**HNT1 Adenosine 5'-monophosphoramidase HNT1 in Saccharomyces cerevisiae**

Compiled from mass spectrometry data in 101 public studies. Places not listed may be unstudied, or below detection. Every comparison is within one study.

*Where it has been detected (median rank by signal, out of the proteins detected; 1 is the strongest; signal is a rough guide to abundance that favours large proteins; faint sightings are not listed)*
  colonies — no. 450 of 2500 (1 study)
  cultured cells — no. 500 of 2800 (91 studies, middle half 370 to 740)
  yeast bread (Triticum aestivum with Saccharomyces cerevisiae) — no. 860 of 1400 (1 study)
  meiotic cells — no. 1400 of 2600 (1 study)

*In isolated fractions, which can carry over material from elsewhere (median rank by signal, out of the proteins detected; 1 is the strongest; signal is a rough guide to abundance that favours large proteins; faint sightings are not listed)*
  cultured cells, cytosol — no. 300 of 2600 (1 study)
  cultured cells, soluble fraction — no. 390 of 2700 (2 studies, 330 to 450)
  cultured cells, vacuoles — no. 370 of 2000 (1 study)
  cultured cells, nucleus — no. 580 of 3300 (1 study)
  cultured cells, mitochondria — no. 670 of 2800 (3 studies, 520 to 1000)
  cultured cells, 3,000 g pellet — no. 880 of 3900 (1 study)
  cultured cells, 1,000 g pellet — no. 940 of 3900 (1 study)
  cultured cells, 12,000 g pellet — no. 920 of 3600 (1 study)
  cultured cells, 24,000 g pellet — no. 980 of 3400 (1 study)
  cultured cells, 6,000 g pellet — no. 1100 of 4000 (1 study)

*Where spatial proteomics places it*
  cytosol — yeast cells

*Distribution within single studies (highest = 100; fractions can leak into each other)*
  fractions of cultured cells: whole 100, crude membranes 21, carbonate-washed membranes 14, ER membranes, Rtn1 immunoisolation 9
  fractions of cultured cells: 30 kDa filter retentate 100, 50 kDa filter retentate 85, 100 kDa filter retentate 48
  fractions of cultured cells: cytosol 100, 3,000 g pellet 35, 1,000 g pellet 29, 6,000 g pellet 22, down to 78,000 g pellet 5

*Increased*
  whi2 deletion vs wild type — Saccharomyces cerevisiae P1 strain colonies grown 4 days on GMA medium — 1.7-fold (n=3)
  psr1 psr2 double deletion vs wild type — Saccharomyces cerevisiae P1 strain colonies grown 4 days on GMA medium — 1.9-fold (n=3)
  nitrogen limitation (C/N 50) vs carbon limitation — Saccharomyces cerevisiae chemostat cultures at dilution rate 0.2 per hour — 1.7-fold (n=2)
  Hsf1 depletion with Msn2/Msn4 deletion vs wild type, at 37 °C for 60 min — Saccharomyces cerevisiae cells — 2.6-fold (n=3)
  10 h vs 0 h in sporulation medium — diploid SK1 budding yeast cells — 1.6-fold (n=3)
  desiccated and rehydrated soluble fraction vs total lysate — clarified lysate of Saccharomyces cerevisiae BY4742 cells from log-phase culture — 3.3-fold (n=3)
  oleate vs glucose as carbon source — whole cells of Saccharomyces cerevisiae strain BY4741 — 2.5-fold (n=4)

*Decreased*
  tunicamycin (4 h) vs untreated — wild-type Saccharomyces cerevisiae cells grown in SCD medium — 3-fold (n=4)
  rpn4 deletion vs wild type, both untreated — wild-type Saccharomyces cerevisiae cells grown in SCD medium — 1.6-fold (n=4)
  tunicamycin (4 h) vs untreated, in rpn4 deletion cells — wild-type Saccharomyces cerevisiae cells grown in SCD medium — 1.9-fold (n=4)
  12 °C vs 30 °C — Saccharomyces cerevisiae bioethanol strain Ethanol Red grown in anaerobic glucose-limited chemostats — 1.7-fold (n=3)
  37 °C for 60 min vs 25 °C, wild type — Saccharomyces cerevisiae cells — 2.9-fold (n=3)
  2 ug/ml tunicamycin (3 h) vs untreated — whole-cell homogenate of Saccharomyces cerevisiae (strain SSY122) cells grown in SCD medium — 2.2-fold (n=3)
  ethanol vs glucose as carbon source, wild type — Saccharomyces cerevisiae cells — 1.6-fold (n=4)
  Sam37 S194E,S199E,T201E phosphomimetic mutant vs wild type, both at 37 °C — mitochondria isolated from Saccharomyces cerevisiae YPH499 cells — 1.8-fold (n=4)

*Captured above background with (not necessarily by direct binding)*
  HA-PUB1 mutant N pull-down vs background control pull-down — anti-HA pull-downs from Saccharomyces cerevisiae cell lysates — 4.5-fold (n=5)